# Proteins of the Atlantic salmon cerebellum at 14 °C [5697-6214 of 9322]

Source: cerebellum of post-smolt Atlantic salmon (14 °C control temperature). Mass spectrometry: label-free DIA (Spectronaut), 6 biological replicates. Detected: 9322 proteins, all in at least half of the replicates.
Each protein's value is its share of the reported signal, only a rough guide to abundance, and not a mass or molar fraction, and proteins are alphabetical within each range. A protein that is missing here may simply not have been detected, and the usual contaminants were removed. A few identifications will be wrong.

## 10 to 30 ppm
AAKG1 – 5'-AMP-activated protein kinase subunit gamma-1
ACOX3 – Acyl-coenzyme A oxidase
ACS2L – Acetyl-coenzyme A synthetase
adpgk – ADP-dependent glucokinase isoform X1
AMPD3 – AMP deaminase
arhgap18 – Rho GTPase-activating protein 18 isoform X1
arhgap32 – Rho GTPase-activating protein 32 isoform X1
armc8 – Armadillo repeat-containing protein 8
atpaf1 – ATP synthase mitochondrial F1 complex assembly factor 1
atrn – Attractin isoform X1
bod1l1 – Biorientation of chromosomes in cell division protein 1-like 1
c5 – Complement C5
CA052 – C1orf52 homolog
CATL1 – Cathepsin L1
CCD12 – Coiled-coil domain-containing protein 12
ccd82 – Coiled-coil domain-containing protein 82 isoform X1
cdk16 – Cyclin-dependent kinase 16 isoform X1
cfi – Complement factor I
clpb – Caseinolytic peptidase B protein homolog
cnot8 – poly(A)-specific ribonuclease
COMD7 – COMM domain-containing protein 7
cpne4 – Copine-4 isoform X1
CRIP1 – Cysteine-rich protein 1
daam1 – Disheveled-associated activator of morphogenesis 1 isoform X1
dach2 – Dachshund homolog 2 isoform X1
DCNL1 – DCN1-like protein
ddx27 – RNA helicase
DEOC – deoxyribose-phosphate aldolase
dis3 – Exosome complex exonuclease RRP44 isoform X3
dis3l2 – DIS3-like exonuclease 2
draxin-B – Draxin-B
DYR – dihydrofolate reductase
epn4 – Clathrin interactor 1 isoform X1
exoc2 – Exocyst complex component 2
EXOS6 – Exosome complex exonuclease MTR3
EXOS7 – Exosome complex exonuclease RRP42
exosc1 – Exosome complex component CSL4 isoform X2
FA82B – Regulator of microtubule dynamics protein 1
fam98a – Protein FAM98A
FLJXX – Sugar kinase FLJ10986 homolog
GBRAP – Gamma-aminobutyric acid receptor-associated protein
gpm6b – Neuronal membrane glycoprotein M6-b isoform X1
grwd1 – Glutamate-rich WD repeat-containing protein 1
GSTT1 – glutathione transferase
gys1 – Glycogen [starch] synthase
hdac6 – Histone deacetylase 6
herc2 – HECT-type E3 ubiquitin transferase
hid1 – Protein HID1 isoform X1
i2c3 – Protein argonaute-3
lace1 – Lactation elevated protein 1
LOC100194569 – Endoplasmic reticulum junction formation protein lunapark
LOC100194627 – Transcription factor BTF3
LOC100380627 – Neuronal pentraxin-1
LOC100380750 – 3-phosphoinositide-dependent protein kinase 1
LOC100380868 – RNA uridylyltransferase
LOC106560350 – Formin-2-like
LOC106560576 – Nuclear receptor subfamily 2 group F member 6-like isoform X1
LOC106560819 – N-terminal EF-hand calcium-binding protein 2-like isoform X1
LOC106560839 – Breast cancer anti-estrogen resistance protein 1-like isoform X1
LOC106560851 – GTP-binding protein SAR1b-like
LOC106561144 – Repulsive guidance molecule A-like
LOC106561274 – Protein BANP
LOC106561290 – Myb/SANT-like DNA-binding domain-containing protein
LOC106561357 – Probable fructose-2,6-bisphosphatase TIGAR A isoform X1
LOC106561490 – Paired box protein Pax-6-like isoform X1
LOC106561728 – E3 ubiquitin-protein ligase TRIM21-like isoform X1
LOC106561754 – Eukaryotic translation initiation factor 3 subunit J
LOC106561939 – CUGBP Elav-like family member 1 isoform X1
LOC106562057 – B-cadherin-like
LOC106562086 – RNA helicase
LOC106562103 – RNA polymerase-associated protein CTR9 homolog
LOC106562515 – RILP-like protein 1 isoform X1
LOC106562660 – N-alpha-acetyltransferase 25, NatB auxiliary subunit-like isoform X1
LOC106562837 – Calcium-binding mitochondrial carrier protein SCaMC-2-like
LOC106562900 – Solute carrier family 12 member 2-like isoform X1
LOC106563155 – GPN-loop GTPase 3
LOC106563268 – Astrotactin-2-like isoform X1
LOC106563269 – E3 ubiquitin-protein ligase TRIM32-like
LOC106563497 – Protein phosphatase 1 regulatory subunit 14B-like
LOC106563584 – Ribosomal protein S6 kinase
LOC106563698 – Complement C2
LOC106563801 – Coronin
LOC106563918 – Nuclear pore complex protein Nup155-like isoform X1
LOC106564512 – Transcription activator BRG1-like
LOC106564539 – Serine hydrolase-like protein
LOC106565123 – ubiquitinyl hydrolase 1
LOC106565263 – Casein kinase II subunit alpha isoform X1
LOC106565276 – Alpha-1-syntrophin-like isoform X1
LOC106565475 – Uncharacterized protein LOC106565475
LOC106565576 – Metabotropic glutamate receptor 3
LOC106565771 – Host cell factor 1-like isoform X1
LOC106565894 – receptor protein-tyrosine kinase
LOC106565901 – Rho guanine nucleotide exchange factor 10-like protein isoform X1
LOC106566276 – pre-mRNA-splicing factor ISY1 homolog
LOC106566493 – Plexin A3-like isoform X1
LOC106566907 – Disks large-associated protein 4-like isoform X1
LOC106567126 – Cip1-interacting zinc finger protein-like isoform X1
LOC106567168 – POU domain protein
LOC106567286 – Protein anoxia up-regulated-like
LOC106567403 – Heat shock protein beta-1
LOC106567442 – Clathrin interactor 1-like isoform X1
LOC106567791 – Moesin isoform X1
LOC106567799 – SWI/SNF-related matrix-associated actin-dependent regulator of chromatin subfamily A member 5-like isoform X1
LOC106567810 – DNA helicase
LOC106567855 – Rho-related GTP-binding protein RhoG-like
LOC106568100 – Homer protein homolog 1-like isoform X1
LOC106568134 – Dematin-like isoform X1
LOC106568173 – Nipped-B protein
LOC106568395 – Sorting nexin
LOC106568417 – Contactin-associated protein-like 4
LOC106568517 – Potassium/sodium hyperpolarization-activated cyclic nucleotide-gated channel 1-like
LOC106568756 – Uncharacterized protein isoform X1
LOC106568889 – Histone deacetylase complex subunit SAP130-like isoform X1
LOC106568892 – ATP-binding cassette sub-family D member 3-like isoform X1
LOC106568935 – Calsyntenin-2-like isoform X1
LOC106569189 – Apoptosis regulator Bcl-2-like isoform X1
LOC106569240 – calcium/calmodulin-dependent protein kinase
LOC106569365 – Complement C3-like isoform X1
LOC106569427 – Protein arginine N-methyltransferase 5
LOC106569519 – Endophilin-A2-like isoform X1
LOC106569634 – Cullin-3-like
LOC106569790 – GPI-anchor transamidase
LOC106569973 – Poliovirus receptor-like isoform X1
LOC106570114 – Ubiquitin-associated protein 2-like isoform X1
LOC106570325 – Uncharacterized protein LOC106570325
LOC106570636 – Cysteine and histidine-rich protein 1-like isoform X1
LOC106570662 – tRNA selenocysteine-associated protein 1
LOC106570788 – Serine/threonine-protein kinase 3
LOC106570805 – Frataxin, mitochondrial
LOC106570833 – Titin-like isoform X1
LOC106570844 – Aminopeptidase
LOC106571015 – Sorting nexin-17
LOC106571265 – Crooked neck-like protein 1
LOC106571319 – Laminin subunit alpha-4-like isoform X1
LOC106571336 – mitogen-activated protein kinase kinase kinase
LOC106571345 – Midasin-like
LOC106571378 – Protein FAM184A-like isoform X1
LOC106571450 – Epoxide hydrolase
LOC106571651 – Phospholipase DDHD1-like isoform X1
LOC106571670 – RNA-binding protein 25-like isoform X1
LOC106571953 – Mitogen-activated protein kinase kinase kinase 12
LOC106572020 – ATPase family AAA domain-containing protein 3-like
LOC106572185 – Ral GTPase-activating protein subunit beta-like isoform X1
LOC106572237 – receptor protein-tyrosine kinase
LOC106572387 – Rap1 GTPase-activating protein 1-like isoform X1
LOC106572399 – Cell division control protein 42 homolog
LOC106572479 – Tyrosine-protein phosphatase non-receptor type
LOC106572622 – Transcription initiation factor TFIID subunit 8
LOC106572786 – Disco-interacting protein 2 homolog B-A-like isoform X1
LOC106573225 – Spondin-1
LOC106573672 – VPS9 domain-containing protein 1-like isoform X1
LOC106574055 – Rab GTPase-activating protein 1-like isoform X1
LOC106574268 – Neuroligin-4, X-linked-like isoform X1
LOC106574302 – Trafficking protein particle complex subunit 10-like isoform X1
LOC106574475 – ELAV-like protein
LOC106574515 – UDP-glucose:glycoprotein glucosyltransferase 1-like isoform X1
LOC106574531 – Unconventional myosin-X-like
LOC106574562 – Sodium channel protein
LOC106574714 – non-specific serine/threonine protein kinase
LOC106574788 – Neurobeachin-like
LOC106575118 – Myosin-11-like
LOC106575191 – Ras-related protein ralB-B-like isoform X1
LOC106575386 – SH2 domain-containing adapter protein F-like isoform X1
LOC106575751 – Coagulation factor VII-like
LOC106576017 – ATP-dependent DNA helicase
LOC106576382 – [tau protein] kinase
LOC106576421 – Tubby-like protein
LOC106576580 – Ubiquitin-like modifier-activating enzyme 6
LOC106576623 – 5'-(N(7)-methylguanosine 5'-triphospho)-[mRNA] hydrolase
LOC106576676 – Beta-2-microglobulin
LOC106576820 – Sphingosine-1-phosphate lyase 1-like
LOC106576825 – Phosphatidylinositide phosphatase SAC2-like
LOC106577216 – GTP-binding protein SAR1b-like
LOC106577270 – Prostaglandin reductase 1
LOC106577390 – Phospholysine phosphohistidine inorganic pyrophosphate phosphatase-like isoform X1
LOC106577616 – Kv channel-interacting protein 4-like isoform X1
LOC106577754 – Annexin A7-like
LOC106577760 – PERQ amino acid-rich with GYF domain-containing protein 1-like isoform X1
LOC106577771 – Neuroligin-2-like
LOC106577924 – CD99 antigen-like protein 2
LOC106578302 – Potassium voltage-gated channel subfamily C member 1-like isoform X1
LOC106578314 – Angiotensin-converting enzyme
LOC106578501 – Dihydropyrimidine dehydrogenase
LOC106578582 – LYR motif-containing protein 4B
LOC106578837 – CB1 cannabinoid receptor-interacting protein 1
LOC106578914 – Protein quaking-A-like isoform X1
LOC106579180 – Leucine-rich repeat-containing protein 4B-like
LOC106579424 – Brain-specific angiogenesis inhibitor 1-like
LOC106579474 – MAP7 domain-containing protein 2-like isoform X1
LOC106579549 – alanine transaminase
LOC106579949 – Citron Rho-interacting kinase-like isoform X1
LOC106579950 – Phosphatidylinositol-3-phosphate phosphatase
LOC106580204 – Bromodomain-containing protein 3-like isoform X1
LOC106580618 – Zinc finger protein 131-like
LOC106580689 – WD repeat and FYVE domain-containing protein 1
LOC106580766 – Transcription elongation factor SPT5
LOC106580819 – Beta-secretase 1
LOC106580836 – Golgin subfamily A member 6-like protein 22
LOC106580885 – Delta and Notch-like epidermal growth factor-related receptor
LOC106581254 – Neurofibromin-like isoform X1
LOC106581255 – Calpain-7-like
LOC106581311 – Long-chain-fatty-acid--CoA ligase 3-like isoform X1
LOC106581325 – Heterogeneous nuclear ribonucleoprotein R-like isoform X1
LOC106581331 – von Willebrand factor A domain-containing protein 5A-like isoform X1
LOC106581848 – Uncharacterized protein zgc:136439
LOC106581934 – Protein FAM171B-like
LOC106582073 – Phospholipase A1 member A-like isoform X1
LOC106582296 – GDP-fucose protein O-fucosyltransferase 2
LOC106582367 – DnaJ homolog subfamily B member 11-like
LOC106582396 – Transmembrane protein 163
LOC106582457 – Serine/threonine-protein kinase 24-like
LOC106582748 – Importin-9-like
LOC106582972 – 4'-phosphopantetheine phosphatase
LOC106583104 – Adaptin ear-binding coat-associated protein 2-like isoform X1
LOC106583166 – Protein OSCP1-like isoform X1
LOC106583355 – Peroxisomal targeting signal 1 receptor-like isoform X1
LOC106583452 – Voltage-dependent calcium channel subunit alpha-2/delta-3-like isoform X1
LOC106583642 – thioredoxin-disulfide reductase
LOC106583936 – Ataxin-2-like protein
LOC106583938 – SAGA-associated factor 29 homolog isoform X1
LOC106584032 – Ribonucleoprotein PTB-binding 2-like isoform X1
LOC106584039 – proline--tRNA ligase
LOC106584787 – Protein phosphatase 1 regulatory subunit 12A-like isoform X1
LOC106584899 – DNA-directed RNA polymerase III subunit RPC6
LOC106585063 – REST corepressor 3-like isoform X1
LOC106585299 – Signal-induced proliferation-associated 1-like protein 2 isoform X1
LOC106585394 – Glycine cleavage system P protein
LOC106585435 – peptidylprolyl isomerase
LOC106585679 – Probable helicase with zinc finger domain isoform X1
LOC106585953 – WD repeat and FYVE domain-containing protein 3-like
LOC106586139 – Complement C3-like
LOC106586249 – Alkylglycerone-phosphate synthase
LOC106586477 – Mitogen-activated protein kinase kinase kinase kinase 4-like isoform X1
LOC106586590 – Regulating synaptic membrane exocytosis protein 1-like isoform X1
LOC106586691 – Cystathionine beta-synthase
LOC106586704 – Protein jagunal homolog 1-A-like isoform X1
LOC106586720 – SPRY domain-containing protein 7
LOC106586901 – Nucleoporin NUP53
LOC106586911 – Receptor-type tyrosine-protein phosphatase-like N
LOC106587111 – Growth factor receptor-bound protein 2-like
LOC106587215 – Trans-1,2-dihydrobenzene-1,2-diol dehydrogenase-like
LOC106587603 – Protein unc-13 homolog C-like
LOC106587638 – Protein unc-13 homolog B-like
LOC106587708 – COP9 signalosome complex subunit 2-like isoform X1
LOC106587952 – Proteasome subunit beta
LOC106587953 – RBR-type E3 ubiquitin transferase
LOC106588067 – RNA-binding protein NOB1
LOC106588091 – THO complex subunit 4-like
LOC106588190 – Histone-lysine N-methyltransferase SETDB1-B-like
LOC106588550 – Rho guanine nucleotide exchange factor 2-like isoform X1
LOC106588853 – MAGUK p55 subfamily member 6-like isoform X1
LOC106588909 – Nuclear pore complex protein Nup153-like isoform X1
LOC106589017 – Thyroid hormone receptor-associated protein 3-like isoform X1
LOC106589450 – Protein mono-ADP-ribosyltransferase PARP9 isoform X1
LOC106589453 – Lethal(2) giant larvae protein homolog 2-like
LOC106589814 – 1-acyl-sn-glycerol-3-phosphate acyltransferase epsilon-like
LOC106589900 – Brain-specific angiogenesis inhibitor 1-associated protein 2
LOC106590179 – Protein scribble homolog isoform X1
LOC106590428 – Actin-related protein 3B-like
LOC106590513 – Voltage-dependent P/Q-type calcium channel subunit alpha-1A-like
LOC106590570 – DnaJ homolog subfamily A member 3, mitochondrial-like isoform X1
LOC106590647 – ATP-binding cassette sub-family D member 3
LOC106590688 – Cytoplasmic protein
LOC106591090 – Neurobeachin-like
LOC106591173 – Wiskott-Aldrich syndrome protein family member 3-like
LOC106592741 – Transmembrane 9 superfamily member
LOC106593805 – Pre-mRNA 3'-end-processing factor FIP1-like
LOC106593939 – Formin-like protein 2
LOC106594038 – non-specific serine/threonine protein kinase
LOC106594127 – DnaJ homolog subfamily C member 2-like
LOC106594148 – non-specific serine/threonine protein kinase
LOC106594223 – Exportin-1-like
LOC106594414 – Calcium-binding mitochondrial carrier protein SCaMC-1-B-like
LOC106594676 – Pre-mRNA 3'-end-processing factor FIP1-like
LOC106594734 – FYVE, RhoGEF and PH domain-containing protein 1-like
LOC106595509 – 2-hydroxyacylsphingosine 1-beta-galactosyltransferase-like
LOC106595583 – Activating transcription factor 7-interacting protein 1-like
LOC106595682 – Rho guanine nucleotide exchange factor 7-like
LOC106595689 – Protein BUD31 homolog
LOC106596215 – DNA-directed RNA polymerase subunit
LOC106596399 – Protocadherin gamma-C5-like
LOC106597282 – Leucine-rich repeat-containing protein 16A-like
LOC106597322 – Probable ubiquitin carboxyl-terminal hydrolase FAF-X
LOC106597507 – UDP-glucose 6-dehydrogenase-like isoform X1
LOC106597522 – Interferon-induced guanylate-binding protein 1-like
LOC106598202 – Mitochondrial fission factor
LOC106598504 – Plasminogen activator inhibitor 1 RNA-binding protein-like isoform X1
LOC106598656 – Coagulation factor XIII B chain-like isoform X1
LOC106599054 – Coatomer subunit beta'
LOC106599073 – Fascin-like
LOC106599297 – Exocyst complex component 3-like
LOC106599530 – Glypican-1-like
LOC106599719 – Desmoplakin-like
LOC106600492 – Succinate dehydrogenase cytochrome b560 subunit, mitochondrial
LOC106600494 – Methionine aminopeptidase
LOC106600579 – von Willebrand factor A domain-containing protein 5B1-like
LOC106600983 – Tectonin beta-propeller repeat-containing protein 2-like isoform X1
LOC106601046 – Plexin domain-containing protein 1-like isoform X1
LOC106601124 – Protein tweety homolog
LOC106601128 – G patch domain-containing protein 8-like isoform X1
LOC106601358 – Lipid phosphate phosphatase-related protein type 5-like isoform X1
LOC106601396 – E3 ubiquitin-protein ligase
LOC106601611 – LIM domain-containing protein 2-like isoform X1
LOC106601680 – Nucleus accumbens-associated protein 1-like
LOC106602080 – Smith-Magenis syndrome chromosomal region candidate gene 8 protein-like
LOC106602192 – Calcium uptake protein 3, mitochondrial-like isoform X1
LOC106602566 – Pleiotropic regulator 1-like
LOC106602977 – Dipeptidyl peptidase 3
LOC106602979 – Phosphofurin acidic cluster sorting protein 1-like isoform X1
LOC106603285 – non-specific serine/threonine protein kinase
LOC106603442 – Uncharacterized protein isoform X1
LOC106603740 – Rho guanine nucleotide exchange factor 12-like isoform X1
LOC106603798 – Vasodilator-stimulated phosphoprotein-like isoform X1
LOC106604328 – BTB/POZ domain-containing protein KCTD12-like
LOC106604364 – Thiosulfate sulfurtransferase/rhodanese-like domain-containing protein 1
LOC106604451 – Protocadherin-19-like isoform X1
LOC106604462 – Ecto-NOX disulfide-thiol exchanger 2-like isoform X1
LOC106604848 – receptor protein-tyrosine kinase
LOC106604877 – Protocadherin beta-16-like
LOC106605059 – Eukaryotic translation initiation factor 3 subunit E
LOC106605422 – Protein TBRG4-like
LOC106605890 – Serine/threonine protein phosphatase 2A regulatory subunit
LOC106606196 – Monocarboxylate transporter 4-like
LOC106606306 – Nuclear distribution protein nudE-like 1-B
LOC106606607 – Nuclear pore complex protein Nup85
LOC106606627 – Protein kinase C alpha type-like
LOC106606661 – Parvalbumin
LOC106606759 – Pyridoxal-dependent decarboxylase domain-containing protein 1-like
LOC106607175 – Protein LSM12 homolog A
LOC106607215 – Intercellular adhesion molecule 2-like
LOC106607723 – E3 UFM1-protein ligase 1
LOC106607755 – protein-tyrosine-phosphatase
LOC106607970 – Sorting nexin-3-like
LOC106607983 – polyribonucleotide nucleotidyltransferase
LOC106608148 – Disks large-associated protein 2-like isoform X1
LOC106608510 – Dynactin subunit 6
LOC106608522 – NACHT and WD repeat domain-containing protein 2-like
LOC106608993 – Splicing factor 3B subunit 2-like isoform X1
LOC106609177 – ADP-ribosylation factor-like protein 1
LOC106609192 – Conserved oligomeric Golgi complex subunit 5
LOC106609499 – Eukaryotic peptide chain release factor GTP-binding subunit ERF3A-like
LOC106609564 – UHRF1-binding protein 1-like isoform X1
LOC106609835 – Ninjurin-2-like
LOC106610019 – Arfaptin-1-like isoform X1
LOC106610209 – SWI/SNF-related matrix-associated actin-dependent regulator of chromatin subfamily A member 5-like
LOC106610555 – Protocadherin-7-like
LOC106610627 – Ena/VASP-like protein isoform X1
LOC106610693 – Unconventional myosin-VI
LOC106610789 – rRNA adenine N(6)-methyltransferase
LOC106611308 – Sorting nexin-9-like
LOC106612446 – NADPH--cytochrome P450 reductase
LOC106612568 – Arf-GAP domain and FG repeat-containing protein 1-like isoform X1
LOC106612961 – 2-hydroxyacyl-CoA lyase 2
LOC106613084 – Neurofibromin-like isoform X1
LOC106613093 – Zinc finger protein 883-like
LOC106613514 – RNA-binding protein 25-like
LOC106613872 – receptor protein-tyrosine kinase
LOC106613964 – Presqualene diphosphate phosphatase-like isoform X1
lrrc61 – Leucine-rich repeat-containing protein 61 isoform X1
madd – MAP kinase-activating death domain protein
MCA3 – Eukaryotic translation elongation factor 1 epsilon-1
MED17 – Mediator of RNA polymerase II transcription subunit 17
med23 – Mediator of RNA polymerase II transcription subunit 23
METL9 – Methyltransferase-like protein 9
mlc1 – Membrane protein MLC1
mrps17 – 28S ribosomal protein S17, mitochondrial isoform X1
mta1 – Metastasis-associated protein MTA1
mtm1 – Phosphatidylinositol-3,5-bisphosphate 3-phosphatase
N6MT2 – EEF1A lysine methyltransferase 1
NAGAB – Alpha-galactosidase
NARG1 – N-alpha-acetyltransferase 15, NatA auxiliary subunit
ndufaf7 – Protein arginine methyltransferase NDUFAF7
nedd4l – HECT-type E3 ubiquitin transferase
neo1 – Neogenin
nlrx1 – NLR family member X1 isoform X1
nup160 – Nuclear pore complex protein Nup160
NXF1 – Nuclear RNA export factor 1
OM34 – Mitochondrial import receptor subunit TOM34
pcdh9 – Protocadherin-9
pcmtd1 – Protein-L-isoaspartate O-methyltransferase domain-containing protein 1
PCY2 – ethanolamine-phosphate cytidylyltransferase
pde12 – 2',5'-phosphodiesterase 12
pde1c – Phosphodiesterase
pelo – Protein pelota homolog
pggt1b – Geranylgeranyl transferase type-1 subunit beta
PHS2 – 4a-hydroxytetrahydrobiopterin dehydratase
PKP3 – Plakophilin-3
PLCD4 – Phosphoinositide phospholipase C
PPCE – Prolyl endopeptidase
PPIL3 – Peptidyl-prolyl cis-trans isomerase
prrc1 – Protein PRRC1
PSMD9 – 26S proteasome non-ATPase regulatory subunit 9
rab3c – Ras-related protein Rab-3C isoform X1
scamp2 – Secretory carrier-associated membrane protein
sec14l2 – SEC14-like protein 2 isoform X1
sema4g – Semaphorin-4G isoform X1
slc25a13 – Calcium-binding mitochondrial carrier protein Aralar2 isoform X1
snap29 – Synaptosomal-associated protein 29
snx5 – Sorting nexin
sparc – SPARC
ssh1 – protein-serine/threonine phosphatase
syk – Tyrosine-protein kinase
tarbp2 – RISC-loading complex subunit TARBP2
TCEA1 – Transcription elongation factor
THUM3 – THUMP domain-containing protein 3
timm9 – Mitochondrial import inner membrane translocase subunit
tina1 – Gamma-glutamylaminecyclotransferase
tmem132e – Transmembrane protein 132E isoform X1
tor2a – Torsin
TPPC5 – Trafficking protein particle complex subunit 5
trrap – Transformation/transcription domain-associated protein isoform X1
tut1 – Speckle targeted PIP5K1A-regulated poly(A) polymerase
uap1l1 – UDP-N-acetylhexosamine pyrophosphorylase-like protein 1 isoform X1
UBQL4 – Ubiquilin-4
VP37A – Vacuolar protein sorting-associated protein 37A
wbscr16 – Williams-Beuren syndrome chromosomal region 16 protein isoform X1
wdr45 – WD repeat domain phosphoinositide-interacting protein 4
wdr91 – WD repeat-containing protein 91
yars2 – Tyrosine--tRNA ligase
YOY6 – E3 ubiquitin-protein ligase KCMF1
znf839 – Zinc finger protein 839 isoform X1
zranb2 – Zinc finger Ran-binding domain-containing protein 2

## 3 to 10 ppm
adam10 – Disintegrin and metalloproteinase domain-containing protein 10
arid1a – AT-rich interactive domain-containing protein 1A isoform X1
arl15 – ADP-ribosylation factor-like protein 15 isoform X1
atat1 – Alpha-tubulin N-acetyltransferase 1
BIRC4 – Baculoviral IAP repeat-containing protein 4
BLVRB – Flavin reductase
chmp6 – Charged multivesicular body protein 6
dph6 – Diphthine--ammonia ligase
emg1 – Ribosomal RNA small subunit methyltransferase NEP1
gp177 – Integral membrane protein GPR177 isoform X1
hnmt – Histamine N-methyltransferase isoform X1
LOC106560502 – Torsin-1A-interacting protein 2-like
LOC106561533 – Protein LSM14 homolog A-like isoform X1
LOC106562306 – Spondin-1
LOC106562448 – talin-2-like
LOC106563429 – Calpain-5-like
LOC106563648 – Neurobeachin-like isoform X1
LOC106563834 – Protein furry homolog
LOC106566211 – Mesencephalic astrocyte-derived neurotrophic factor-like
LOC106566435 – Brefeldin A-inhibited guanine nucleotide-exchange protein 2-like
LOC106567259 – Calmodulin-binding transcription activator 1-like isoform X1
LOC106569771 – Lamin-A-like
LOC106569800 – Golgi reassembly-stacking protein 1-like isoform X1
LOC106571245 – Rab-like protein 6 isoform X2
LOC106571592 – WD repeat-containing protein 20-like
LOC106571845 – Metabotropic glutamate receptor 7-like isoform X1
LOC106572173 – Serine/threonine-protein kinase 38-like isoform X1
LOC106573645 – Anoctamin
LOC106573662 – E3 ubiquitin-protein ligase
LOC106574228 – Protein TANC1-like isoform X1
LOC106574719 – Paraspeckle component 1
LOC106575015 – ADP-ribosylation factor-like protein 6
LOC106575476 – Short/branched chain specific acyl-CoA dehydrogenase, mitochondrial-like
LOC106577456 – Sodium/potassium/calcium exchanger 2-like isoform X1
LOC106577552 – Macrophage-capping protein-like isoform X1
LOC106577688 – Fragile X mental retardation syndrome-related protein 1-like isoform X1
LOC106577896 – AP-1 complex subunit sigma-1A-like isoform X1
LOC106578022 – ATP-sensitive inward rectifier potassium channel 10-like
LOC106578283 – DCN1-like protein
LOC106579843 – NFU1 iron-sulfur cluster scaffold homolog, mitochondrial
LOC106580455 – ATPase family AAA domain-containing protein 1-A-like
LOC106580607 – E3 ubiquitin-protein ligase TRIM11-like
LOC106581032 – NAD(+) hydrolase SARM1
LOC106581046 – Clustered mitochondria protein homolog
LOC106581166 – Serine/threonine-protein kinase TAO1
LOC106581879 – phosphatidylinositol-3,4-bisphosphate 4-phosphatase
LOC106583016 – Signal peptidase complex subunit 1
LOC106586162 – Formin-like protein 2 isoform X1
LOC106587683 – 39S ribosomal protein L45, mitochondrial-like
LOC106588514 – Helicase SKI2W-like
LOC106589082 – KH domain-containing, RNA-binding, signal transduction-associated protein 1-like
LOC106589438 – Protein quaking-A-like
LOC106590882 – Protocadherin alpha-C2-like isoform X1
LOC106593708 – E3 ubiquitin-protein ligase RBBP6-like
LOC106594630 – WD repeat domain phosphoinositide-interacting protein 1-like
LOC106597893 – NACHT, LRR and PYD domains-containing protein 12-like
LOC106599953 – Phosphofurin acidic cluster sorting protein 2-like
LOC106601005 – Cyclin-dependent kinase 12-like isoform X1
LOC106601055 – Integrator complex subunit 1-like
LOC106603273 – Protein AATF-like
LOC106603637 – otoferlin-like
LOC106603687 – Heparin cofactor 2-like
LOC106604248 – Sterol-4-alpha-carboxylate 3-dehydrogenase, decarboxylating-like
LOC106604953 – Histone deacetylase
LOC106605214 – BCL2-associated athanogene 6
LOC106607216 – Hemicentin-1-like
LOC106609028 – N-alpha-acetyltransferase 40
LOC106609562 – Cytoskeleton-associated protein 4-like
LOC106611356 – Thioredoxin-related transmembrane protein 1-like
LOC106612633 – Transgelin
LOC106613612 – Paralemmin-1-like isoform X1
LOC106613696 – Ryanodine receptor 2-like
lpcat1 – Lysophosphatidylcholine acyltransferase 1 isoform X1
lpgat1 – Acyl-CoA:lysophosphatidylglycerol acyltransferase 1
msh2 – DNA mismatch repair protein
mxra7 – Matrix-remodeling-associated protein 7 isoform X1
naa35 – N-alpha-acetyltransferase 35, NatC auxiliary subunit
naa40 – N-alpha-acetyltransferase 40
nup54 – Nucleoporin p54 isoform X1
pnisr – Arginine/serine-rich protein PNISR isoform X1
PRPS2 – Ribose-phosphate pyrophosphokinase 2
purg – Purine-rich element-binding protein gamma
rars2 – arginine--tRNA ligase
REQU – Zinc finger protein ubi-d4
rsrc2 – Arginine/serine-rich coiled-coil protein 2 isoform X1
RT07 – 28S ribosomal protein S7, mitochondrial
RT32 – 39S ribosomal protein L42, mitochondrial-like
saps3 – SAPS domain family, member 3 isoform X1
SENP8 – Sentrin-specific protease 8
setd6 – N-lysine methyltransferase setd6
shank3 – SH3 and multiple ankyrin repeat domains protein 3
shpk – Sedoheptulokinase isoform X1
TBK1 – Serine/threonine-protein kinase TBK1
tgfbrap1 – Transforming growth factor-beta receptor-associated protein 1 isoform X1
tmem55a – Phosphatidylinositol-4,5-bisphosphate 4-phosphatase
UB2R1 – Ubiquitin-conjugating enzyme E2 R1